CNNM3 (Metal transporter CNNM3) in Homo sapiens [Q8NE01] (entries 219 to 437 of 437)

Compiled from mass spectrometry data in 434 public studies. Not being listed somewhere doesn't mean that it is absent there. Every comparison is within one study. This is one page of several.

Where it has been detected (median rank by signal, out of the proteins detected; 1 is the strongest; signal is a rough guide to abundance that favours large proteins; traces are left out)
- foreskin fibroblasts: no. 5400 of 9000 (1 study)
- HUVEC: no. 5300 of 8500 (1 study)
- NB1 cells: no. 5300 of 8300 (2 studies, 4200 to 6300)
- QBI-293 cells: no. 4800 of 7000 (1 study)
- MFM223 and MDA-MB-231 cells: no. 4800 of 6900 (1 study)
- hTERT RPE-1 cells: no. 4900 of 7100 (1 study)
- SK-MEL-147 cells: no. 5200 of 8000 (1 study)
- HaCaT cells: no. 5500 of 9000 (2 studies, 4900 to 6200)
- SEM cells: no. 5300 of 8100 (1 study)
- leukemic stem/progenitor cells: no. 5200 of 7800 (1 study)
- mammary xenograft tumor (Homo sapiens with Mus musculus): no. 5300 of 8100 (1 study)
- SNU-C5 cells (Homo sapiens with Escherichia coli): no. 5600 of 9100 (1 study)
- endothelial colony forming cells: no. 5400 of 8300 (1 study)
- SNU-C5 cells: no. 5300 of 8000 (1 study)
- liver endothelial cells: no. 5400 of 8400 (1 study)
- MM.1S cells: no. 5400 of 8300 (1 study)
- aortic endothelial cells: no. 5600 of 8600 (1 study)
- mobilized peripheral blood CD34+ cells: no. 5500 of 8300 (1 study)
- Flp-In 293 cells: no. 5300 of 7700 (1 study)
- cardiac endothelial cells: no. 5600 of 8400 (1 study)
- HT-1080 cells: no. 5700 of 8900 (1 study)
- blood outgrowth endothelial cells: no. 5600 of 8300 (1 study)
- glioblastoma: no. 5600 of 8300 (2 studies, 4400 to 6900)
- iPSC-derived macrophages: no. 6000 of 9100 (1 study)
- colorectal tumor: no. 6700 of 10000 (1 study)

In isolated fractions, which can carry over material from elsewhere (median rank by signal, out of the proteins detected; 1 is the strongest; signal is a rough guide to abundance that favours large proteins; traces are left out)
- SUP-B15 cells, cell surface: no. 77 of 2300 (1 study)
- BEL-1 cells, cell surface: no. 79 of 2300 (1 study)
- B-ALL cell lines, cell surface: no. 48 of 750 (1 study)
- SEM cells, cell surface: no. 88 of 2400 (1 study)
- KOPN-8 cells, cell surface: no. 89 of 2100 (1 study)
- REH cells, cell surface: no. 120 of 2300 (1 study)
- TOM-1 cells, cell surface: no. 140 of 2300 (1 study)
- myeloma cell lines, cell surface: no. 100 of 850 (1 study)
- ARH-77 cells, cell surface: no. 180 of 2500 (1 study)
- BV-173 cells, cell surface: no. 180 of 2500 (1 study)
- SH-SY5Y cells, cell surface: no. 180 of 2300 (1 study)
- HEK293T cells, lysosomes: no. 220 of 2600 (1 study)
- RS4;11 cells, cell surface: no. 220 of 2600 (1 study)
- HF-TERT fibroblasts, cell surface (Homo sapiens with human cytomegalovirus): no. 190 of 1700 (1 study)
- plasma cells, cell surface: no. 280 of 3500 (1 study)
- EBV B lymphoblastoid cells, cell surface: no. 260 of 2700 (1 study)
- T128 cells, cell surface: no. 270 of 2800 (1 study)
- AMO-1 cells, cell surface: no. 280 of 2600 (3 studies, 280 to 590)
- RPMI 8226 cells, cell surface: no. 340 of 2900 (2 studies, 330 to 360)
- OVCAR-8 cells, cell surface: no. 240 of 1300 (1 study)
- L363 cells, cell surface: no. 360 of 3000 (1 study)
- PANC-1 cells, cell surface: no. 270 of 1400 (1 study)
- HaCaT cells, cell surface: no. 260 of 1100 (1 study)
- lung adenocarcinoma cell lines, membranes: no. 370 of 2200 (1 study)
- MIA PaCa-2 cells, cell surface: no. 320 of 1300 (1 study)
- HEK293T cells, extracellular vesicles: no. 520 of 3400 (2 studies, 410 to 640)
- HepG2 cells, mitochondria: no. 380 of 1700 (1 study)
- pancreatic stellate cells, cell surface: no. 410 of 1800 (1 study)
- HEK293T cells, REEP5-positive ER membrane vesicles: no. 600 of 3700 (1 study)
- Caco-2 cells, membranes: no. 510 of 2600 (1 study)
- retinal pigment epithelium, mitochondria-enriched fraction: no. 650 of 4100 (1 study)
- pancreatic cancer cell lines, cell surface: no. 600 of 3600 (1 study)
- Ewing sarcoma xenograft tumors, plasma membrane (Homo sapiens with Mus musculus): no. 440 of 1800 (1 study)
- myeloma plasma cells, cell surface: no. 500 of 2000 (1 study)
- NBL-S cells, plasma membrane: no. 830 of 4800 (1 study)
- HEK293T cells, SEC61b-positive ER membrane vesicles: no. 490 of 1700 (1 study)
- A549 cells, early endosomes (Homo sapiens with Influenza A virus): no. 1100 of 7400 (1 study)
- brain white matter, myelin: no. 900 of 4600 (1 study)
- HEK293 cells, mitochondria: no. 1200 of 6900 (3 studies, 1000 to 1700)
- neuroblastoma xenograft, plasma membrane: no. 970 of 4300 (1 study)
- A549 cells, late endosomes (Homo sapiens with Influenza A virus): no. 1300 of 7200 (1 study)
- HEK293 cells, polysome fractions 9-10: no. 840 of 2900 (1 study)
- LAPC-4 cells, extracellular vesicles: no. 1200 of 5600 (1 study)
- SH-SY5Y cells, plasma membrane: no. 1300 of 4600 (1 study)
- metastatic melanoma tissue, extracellular vesicles: no. 1600 of 6000 (1 study)
- NB-EBC1 cells, plasma membrane: no. 1500 of 5000 (1 study)
- glioblastoma cells, mitochondria-associated membranes: no. 2000 of 7500 (1 study)

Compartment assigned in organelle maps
- plasma membrane: Flp-In 293 cells, U2OS cells, HCC827 cells, NCI-H322 cells, HEK293 cells, SGBS preadipocytes, iNeurons, CFBE41o- cells

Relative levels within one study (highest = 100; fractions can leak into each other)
- biliary tract cancer cell lines 100, endometrium cancer cell lines 65, liver cancer cell lines 60, pancreas cancer cell lines 60, down to thyroid cancer cells 34
- HCC1569 cells 100, LCC2 cells 64, HCC1937 cells 62, HCC70 cells 56, down to HCC1187 cells 36
- T47D cells 100, HCC1419 cells 80, MCF7 cells 75, HCC1143 cells 72, down to HCC38 cells 52
- SUM185PE cells 100, HCC1599 cells 61, MDA-MB-468 cells 53, MDA-MB-453 cells 53, down to BT-549 cells 31
- SEM cells cell surface 100, SUP-B15 cells cell surface 89, BEL-1 cells cell surface 79, TOM-1 cells cell surface 78, down to RS4;11 cells cell surface 22
- TALL-104 cells 100, COG-LL-394h cells 89, KARPAS-45 cells 85, NALM-6 cells 82, down to RCH-ACV cells 40
- Caco-2 cells membranes 100, PNT2 cells membranes 33, SK-BR-3 cells membranes 11
- HEK293T cells 100, Jurkat cells 62, CAL-33 cells 45, SK-N-AS cells 38
- HEK293T cells 100, U2OS cells 92, HCT116 cells 57, RPE1 cells 53
- HepG2 cells 100, SNU-387 cells 98, Hep3B cells 91, PH5CH hepatocytes 78, down to HLE cells 35
- MCF7 cells 100, SK-MEL-2 cells 75, LPS141 cells 60, A431 cells 56, down to SK-MEL-147 cells 29
- AsPC-1 cells 100, SW1990 cells 36, Panc 10.05 cells 17, HPAC cells 16, down to PANC-1 cells 11
- HepG2 cells 100, SNU-387 cells 97, PH5CM-LTb1 cells 93, Hep3B cells 91, down to HLE cells 35
- fractions of neural stem cells: nucleus 100, whole 62, cytosol 48
- fractions of HEK293T cells: REEP5-positive ER membrane vesicles 100, microsomes 26, whole 11
- fractions of HEK293T cells: SEC61b-positive ER membrane vesicles 100, microsomes 37, whole 22

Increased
- human 22Rv1 prostate cancer cells; long-term zinc treatment vs untreated: 1.6x (n=3)
- human A1847 ovarian cancer cells; dBET6-resistant vs parental: 2.7x (n=4)
- human ASC/TERT1 adipose-derived mesenchymal stem cells carrying a control shRNA vector; osteogenic induction for 14 days vs growth medium (day 0), control shRNA cells: 1.9x (n=3)
- cultured human cells; STM METTL3 inhibitor vs DMSO: 1.4x (n=4)
- human Daoy medulloblastoma cells; LIN28B siRNA vs non-targeting control siRNA: 1.5x (n=3)
- human HCT116 colorectal cancer cells; BRG1 knockout after 8 months vs early time point: 1.4x (n=2)
- human HCT116 cells with auxin-inducible degron-tagged UPF1; auxin-induced UPF1 depletion (18 h) vs DMSO: 1.6x (n=5)
- human induced pluripotent stem cells 201B7 vs human dermal fibroblasts HDF1388 in culture; iPSC 201B7 vs parental dermal fibroblasts: 1.7x (n=3)
- human NGN3-inducible iPSC-derived neurons (NGN3m line) differentiated in culture; day 5 vs day 3 of doxycycline-induced NGN3 differentiation: 2.6x (n=3)
- human Ff-I01 iPSCs differentiated into hepatocyte-like cells in 2D culture; day 7 of differentiation vs day 0 iPSCs: 1.6x (n=3)
- human Ff-I01 iPSCs differentiated into hepatocyte-like cells in 2D culture; day 9 of differentiation vs day 0 iPSCs: 2x (n=3)
- human Ff-I01 iPSCs differentiated into hepatocyte-like cells in 2D culture; day 11 of differentiation vs day 0 iPSCs: 2.9x (n=3)
- human Ff-I01 iPSCs differentiated into hepatocyte-like cells in 2D culture; day 13 of differentiation vs day 0 iPSCs: 3.6x (n=3); this study has 2 more such comparisons
- immortalized human KM155C25 skeletal muscle satellite cells; differentiation day 2 (48 h) vs proliferating myoblasts (day -1): 1.3x (n=3)
- immortalized human KM155C25 skeletal muscle satellite cells; differentiation day 3 (72 h) vs proliferating myoblasts (day -1): 1.5x (n=3)
- immortalized human KM155C25 skeletal muscle satellite cells; differentiation day 4 (96 h) vs proliferating myoblasts (day -1): 1.7x (n=3)
- liver tissue from patients with hepatocellular carcinoma; hepatocellular carcinoma tumor vs adjacent non-tumor tissue: 2.1x (n=124)
- human MDA-MB-231 triple-negative breast cancer cells; cisplatin-resistant vs cisplatin-sensitive: 2.8x (n=3)
- human ReNcell neural stem cells differentiated into neurons; day 3 vs day 0 of neuronal induction, 3D culture: 1.4x (n=2)
- human ReNcell neural stem cells differentiated into neurons; day 8 vs day 0 of neuronal induction, 3D culture: 1.8x (n=2)
- human ReNcell neural stem cells differentiated into neurons; day 18 vs day 0 of neuronal induction, 3D culture: 1.6x (n=2)
- in vitro differentiated human SGBS adipocytes; 10 µM TBBPA vs DMSO (8 days): 1.5x (n=4)
- human SH-SY5Y neuroblastoma cells; retinoic acid in 10% FBS for 6 days vs undifferentiated: 2.2x (n=3)
- human SH-SY5Y neuroblastoma cells; retinoic acid then retinoic acid plus TPA in 10% FBS for 6 days vs undifferentiated: 1.9x (n=3)
- human SH-SY5Y neuroblastoma cells; retinoic acid in 3% FBS for 6 days vs undifferentiated: 2.7x (n=3)
- human SH-SY5Y neuroblastoma cells; retinoic acid then retinoic acid plus TPA in 3% FBS for 6 days vs undifferentiated: 1.7x (n=3)
- human SK-N-BE2 neuroblastoma cells expressing Cas9; MPP8 knockout vs non-targeting control: quantified only in MPP8 knockout (n=3)
- small extracellular vesicles from human triple-negative breast cancer cells; chloroquine vs untreated: 1.4x (n=3)
- human naive pluripotent stem cells differentiated in 2D culture toward trophectoderm; 2% DMSO vs N2B27 medium without DMSO: 1.5x
- human U251 glioblastoma cells carrying doxycycline-inducible shRNA; DYRK1A knockdown (doxycycline 72 h) vs same cells without doxycycline: 1.5x (n=3)

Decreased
- human 22Rv1 prostate cancer cells vs human RWPE-1 benign prostate epithelial cells; 22Rv1 prostate cancer cells vs benign RWPE-1 cells, both in MEM: 2.2x (n=3)
- human A375 melanoma cells; gemcitabine (20 nM, 24 h) vs untreated: 1.5x (n=3)
- BRAF-inhibitor-resistant human A375R melanoma cells selected with PLX4032 vs human A375 melanoma cells; BRAF-inhibitor-resistant A375R vs parental A375, both DMSO-treated: 2.1x (n=4)
- primary B cells isolated from human peripheral blood and cultured; EBV infection (2 days) vs uninfected: 1.5x (n=3)
- primary B cells isolated from human peripheral blood and cultured; EBV infection (4 days) vs uninfected: 1.4x (n=3)
- primary B cells isolated from human peripheral blood and cultured; EBV infection (7 days) vs uninfected: 1.5x (n=3)
- primary B cells isolated from human peripheral blood and cultured; EBV infection (14 days) vs uninfected: 1.6x (n=3)
- colorectal cancer patient-derived organoid cells expanded in culture; interferon gamma (600 ng/ml, 48 h) vs DMSO vehicle control: 1.6x (n=3)
- 10-week cortical organoids differentiated from human induced pluripotent stem cells vs human induced pluripotent stem cells (UCLiOO017-A-1 line); cortical organoids (IDMA medium) vs undifferentiated iPSCs: 2.4x (n=3)
- 10-week cortical organoids differentiated from human induced pluripotent stem cells vs human induced pluripotent stem cells (UCLiOO017-A-1 line); cortical organoids (BrainPhys medium) vs undifferentiated iPSCs: 4.6x (n=3)
- human cultured cells; cysteine vs untreated: 1.6x (n=3)
- embryoid bodies differentiated from human hi12 iPSCs vs human hi12 induced pluripotent stem cells; embryoid bodies vs iPSCs: 1.4x (n=3)
- human FreeStyle 293-F (HEK293) suspension cells; AAV5 triple transfection (72 h) vs mock transfection: 2x (n=3)
- human HEK293T cells; miR-34a vs negative control siRNA: 1.4x (n=5)
- human HEK293T cells; abasic-modified miR-34a vs negative control siRNA: 1.4x (n=5)
- human HEK293T cells; MG132 vs DMSO in cysteine-free medium: 1.6x (n=4)
- NP-40-soluble fraction of human IMR90 lung fibroblasts; replicative senescent vs proliferative: 1.6x (n=4)
- H9 human embryonic stem cells differentiating into induced neurons by NGN2 induction; day 1 vs day 0 of neuronal differentiation: 1.4x (n=2)
- H9 human embryonic stem cells differentiating into induced neurons by NGN2 induction; day 4 vs day 0 of neuronal differentiation: 1.4x (n=2)
- H9 human embryonic stem cells differentiating into induced neurons by NGN2 induction; day 6 vs day 0 of neuronal differentiation: 1.5x (n=2)
- H9 human embryonic stem cells differentiating into induced neurons by NGN2 induction; day 8 vs day 0 of neuronal differentiation: 1.8x (n=2); this study has 2 more such comparisons
- human iPSC-derived cells carrying doxycycline-inducible NGN2, cultured feeder-free; day 7 of neuronal induction vs undifferentiated iPSCs: 1.8x (n=3)
- human iPSC-derived cells carrying doxycycline-inducible NGN2, cultured feeder-free; day 14 of neuronal induction vs undifferentiated iPSCs: 1.7x (n=3)
- human iPSC-derived endothelial cells vs human induced pluripotent stem cells; iPSC-derived endothelial cells (day 21) vs undifferentiated iPSCs: 3.6x (n=3)
- human induced pluripotent stem cells differentiated into keratinocytes in culture; passage 0 vs day 17 of differentiation: 1.6x (n=5)
- human KOLF2.1J iPSCs differentiated into neurons in culture; day 7 of neuronal differentiation vs undifferentiated iPSCs: 1.8x (n=5)
- human KOLF2.1J iPSCs differentiated into neurons in culture; day 10 of neuronal differentiation vs undifferentiated iPSCs: 2.2x (n=5)
- human KOLF2.1J iPSCs differentiated into neurons in culture; day 14 of neuronal differentiation vs undifferentiated iPSCs: 2.6x (n=5)
- human KOLF2.1J iPSCs differentiated into neurons in culture; day 21 of neuronal differentiation vs undifferentiated iPSCs: 2.3x (n=5)
- human KOLF2.1J iPSCs differentiated into neurons in culture; day 28 of neuronal differentiation vs undifferentiated iPSCs: 2.8x (n=5)
- human NGN3-inducible iPSC-derived neurons (NGN3m line) differentiated in culture; day 3 vs day 0 of doxycycline-induced NGN3 differentiation: 2.4x (n=3)
- human Ff-I01 iPSCs differentiated into hepatocyte-like cells in 2D culture; day 4 of differentiation vs day 0 iPSCs: 1.8x (n=2)
- human JMSU1 bladder cancer cells; erdafitinib-resistant vs parental: 1.6x (n=3)
- human K029A melanoma cells; chronic BRAF-inhibitor resistant vs parental, both DMSO-treated: 3x (n=3)
- human LNCaP prostate cancer cells vs human RWPE-1 benign prostate epithelial cells; LNCaP prostate cancer cells vs benign RWPE-1 cells, both in MEM: 1.7x (n=3)
- membrane proteins from human lung adenocarcinoma cell lines; CL1-5 cell line vs CL1-0 cell line: 3x (n=3)
- human MDA-MB-231 breast cancer cells; palbociclib (7 days) vs DMSO, serum-free medium for the last 24 h: 1.3x (n=3)
- human OMM2.5 uveal melanoma cells expressing Cas9 with a doxycycline-inducible CDS2 sgRNA; doxycycline-induced CDS2 knockout vs DMSO vehicle: 1.4x (n=3)
- pancreatic cells differentiated in vitro from human embryonic stem cell line HUES8; day 59 duct-like organoids vs day 13 pancreatic progenitors: 1.4x (n=3)
- human induced pluripotent stem cell-derived retinal pigment epithelium monolayers; 12 h after enzymatic dissociation vs undissociated monolayer: 1.3x (n=3)
- human induced pluripotent stem cell-derived retinal pigment epithelium monolayers; 48 h after enzymatic dissociation vs undissociated monolayer: 1.7x (n=3)
- human SH-SY5Y neuroblastoma cells; FT671 vs DMSO, undifferentiated: 1.6x (n=3)
- chromatin fraction of human U2OS cells; H2O2 (20 min) vs untreated: 2.1x (n=4)
- chromatin fraction of human U2OS cells; H2O2 (60 min) vs untreated: 2x (n=4)
- tissue-engineered human veins; reconditioning with whole blood vs decellularized: 1.4x (n=15)

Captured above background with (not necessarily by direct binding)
- anti-FLAG pull-downs from human 293FT cells; FLAG-SPSB1 pull-down vs empty vector pull-down: quantified only in SPSB1 bait (n=4)
- anti-FLAG pull-downs from human 293GP cells; FLAG-RSK3 pull-down vs empty FLAG vector pull-down: quantified only in FLAG-RSK3 (n=3)
- PhastID proximity-labeling streptavidin pull-downs from human A549 cells; KRAS G12C PhastID pull-down vs no-bait control: 10x (n=3)
- PhastID proximity-labeling streptavidin pull-downs from human A549 cells; KRAS G12D PhastID pull-down vs no-bait control: 8.3x (n=3)
- PhastID proximity-labeling streptavidin pull-downs from human A549 cells; KRAS G12V PhastID pull-down vs no-bait control: 17x (n=3)
- anti-FLAG pull-downs from human cells expressing FLAG-tagged constructs; RP11-433J24.5 microprotein pull-down vs FLAG control: quantified only in RP11-433J24.5 bait (n=3)
- anti-FLAG pull-downs from human HaCaT keratinocytes expressing FLAG-tagged dengue virus envelope protein; wild-type envelope pull-down vs control pull-down: quantified only in HaCaT WT E (n=3)
- anti-FLAG pull-downs from human HaCaT keratinocytes expressing FLAG-tagged dengue virus envelope protein; E273T envelope pull-down vs control pull-down: quantified only in HaCaT E273T (n=3)
- BirA*-FLAG bait BioID streptavidin pull-downs from human Flp-In T-REx 293 cells; Kir2.1 wild-type BioID vs transmembrane control BioID: 4.7x (n=3)
- anti-FLAG pull-downs from human Flp-In T-REx HEK293 cells inducibly expressing V5-FLAG-tagged GCase or empty vector; wild-type GCase pull-down vs empty vector control: 4.3x (n=2)
- anti-FLAG pull-downs from human Flp-In T-REx HEK293 cells inducibly expressing V5-FLAG-tagged GCase or empty vector; E326K GCase pull-down vs empty vector control: 4.4x (n=2)
- anti-FLAG pull-downs from human Flp-In T-REx HEK293 cells inducibly expressing V5-FLAG-tagged GCase or empty vector; L444P GCase pull-down vs empty vector control: 3.9x (n=2)
- streptavidin pull-downs from human Flp-In T-REx HEK293 cells expressing BirA* fusion proteins, treated with tetracycline and biotin; EPHB6-BirA*-FLAG pull-down vs YFP-BirA*-FLAG control: quantified only in EPHB6 bait (n=3)
- Strep-Tactin pull-downs from human HEK293 Jump-In cells expressing Strep-HA tagged bait; SLC6A8 wild-type pull-down vs GFP alone: quantified only in SLC6A8 WT (n=2)
- streptavidin pull-downs of miniTurbo proximity labelling in human Flp-In T-REx 293 cells; LYN-miniTurbo pull-down vs GFP-miniTurbo, both DMSO: 9.2x (n=3)
- cell surface of human 293T cells; biotinylated glycoproteins vs non-biotinylated background, parental cells: 670x (n=4)
- cell surface of human 293T cells; biotinylated glycoproteins vs non-biotinylated background, TECPR2 mutant cells: 530x (n=4)
- streptavidin pull-downs from human HEK293T cells; miniTurbo-CSNK1G1 (30 min biotin) vs miniTurbo-V5 alone (60 min biotin): quantified only in CK1γ1 bait (n=3)
- probe-labelled, click-enriched proteins from human HEK293T cells overexpressing ZDHHC20; ZDHHC20(Y181G) vs wild-type ZDHHC20, both labelled with 18-Bz probe: 4x (n=4)
- anti-FLAG pull-downs from human HEK293T cells co-expressing PLD3 and FICD; PLD3-FLAG pull-down vs untagged PLD3 control: quantified only in PLD3-FLAG bait (n=3)
- anti-myc pull-downs from human HEK293T cells; EMC1-myc (Bpa variants) pull-down vs empty vector control: 3.9x (n=4)
- streptavidin pull-downs from human HEK293 T-REx cells expressing BirA*-FLAG fusions, induced with tetracycline and treated with biotin; EPHA2-BirA*-FLAG BioID vs YFP-BirA*-FLAG control: quantified only in EPHA2 BioID (n=3)
- anti-HA pull-downs from human HT29 colorectal cancer cells with doxycycline-induced transgene; POU5F1B-HA pull-down vs GFP control: 3x (n=3)
- anti-FLAG pull-downs from human Huh7 cells; ATG7(2) pull-down vs empty vector pull-down: quantified only in ATG7(2) bait (n=3)
- anti-FLAG pull-downs from human MDA-MB-231 cells; Flag-UBL3 pull-down vs Flag empty vector: 6.7x (n=3)
- anti-FLAG pull-downs from human MDA-MB-231 cells; Flag-UBL3 pull-down vs Flag-UBL3 C113/114A mutant pull-down: quantified only in Flag-UBL3 (n=3)
- streptavidin pull-downs from patient-derived glioblastoma culture U3047MG; endocytosed biotinylated capture vs control capture, hypoxia: quantified only in Endocytosed hypoxia (n=3)
- StcE E447D mucin pull-downs from human SK-BR-3 breast cancer cell lysate vs human SK-BR-3 breast cancer cell lysate; StcE E447D pull-down vs unenriched lysate: 12x (n=3)
- NeutrAvidin pull-downs from polarized human T84 cell monolayers on transwell inserts; basolateral biotinylated pull-down vs non-biotinylated background: 2.4x (n=4)

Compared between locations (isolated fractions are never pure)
- washed milk fat globules from human breast milk; milk fat globule membrane fraction vs intact milk fat globules: 2.8x higher (n=12)
- Homo sapiens; cancer-associated fibroblasts vs cancer cell lines: 2x lower (n=3)
- Homo sapiens CD4+ T cells; membrane/organelle fraction vs cytosol, resting cells: 5.7x higher (n=3)
- human HEK293T cells expressing cleavable epitope-tagged REEP5; microsomes vs cell lysate: 2x higher (n=3)
- human HEK293T cells expressing cleavable epitope-tagged SEC61b; microsomes vs cell lysate: 1.6x higher (n=3)
- Homo sapiens; HUVECs vs iPSCs: 3.9x lower (n=3)
- extracellular vesicles from conditioned medium of human Jurkat cells; 30,000 g pellet vs 10,000 g pellet: 1.6x higher (n=3)
- extracellular vesicles from conditioned medium of human Jurkat cells; 100,000 g pellet vs 10,000 g pellet: 2x higher (n=3)
- Homo sapiens; KURAMOCHI vs CAOV3 cells: 4.1x lower (n=6)
- Homo sapiens; liver sinusoidal endothelial cells vs hepatocytes: 4.4x lower (n=3)
- human neural stem cells; nucleus vs whole cell input: 1.5x higher (n=4)
- human neural stem cells; nucleus vs cytosol: 2x higher (n=4)

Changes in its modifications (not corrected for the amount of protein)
- S467 phosphorylation (Q8NE01): human BL-2 Burkitt lymphoma cells; 30 min anti-IgM stimulation vs unstimulated, both with DMSO solvent: 2.5x higher (n=2)
- S467 phosphorylation (Q8NE01): human ML-1 cells; 10% serum (10 min) vs untreated: 3.5x higher (n=4)
- S467 phosphorylation (Q8NE01): human PANC-1 pancreatic carcinoma cells; vvDD-IL2 vaccinia virus infection vs mock: 1.4x higher (n=4)
- S661 phosphorylation (Q8NE01): human DLD-1 cells; 10% serum (10 min) vs untreated: 2.8x higher (n=4)
- S661 phosphorylation (Q8NE01): human ML-1 cells; 10% serum (10 min) vs untreated: 57x higher (n=4)
- S673 phosphorylation (Q8NE01): human HaCaT cells; 10% serum (10 min) vs untreated: 1.8x lower (n=4)
- S673 phosphorylation (Q8NE01): human ML-1 cells; 10% serum (10 min) vs untreated: 1.6x lower (n=4)
- S700 phosphorylation (Q8NE01): human 5637 bladder cancer cells; hypoxia and glucose deprivation vs normoxia and glucose-replete: 1.7x lower (n=3)
- S700 phosphorylation (Q8NE01): human NCI-H358 lung cancer cells; MRTX1257 (72 h) vs DMSO: 1.3x higher (n=4)
- S700 phosphorylation (Q8NE01): human HCT116 cells; Salmonella infection (30 min) vs uninfected: 1.6x lower (n=3)
- S700 phosphorylation (Q8NE01): human OVCAR5 ovarian cancer cells; cisplatin for 24 h vs untreated, V5-CT45 cells: 2x lower (n=4)
- S700 phosphorylation (Q8NE01): human RPE-1 retinal pigment epithelial cells; kinase-dead DYRK1A(K188R)-SFB vs wild-type DYRK1A-SFB overexpression: 1.6x higher (n=4)
- T665 phosphorylation (Q8NE01): human DLD-1 cells; 10% serum (10 min) vs untreated: 3.3x higher (n=4)
- T665 phosphorylation (Q8NE01): human ML-1 cells; 10% serum (10 min) vs untreated: 46x lower (n=4)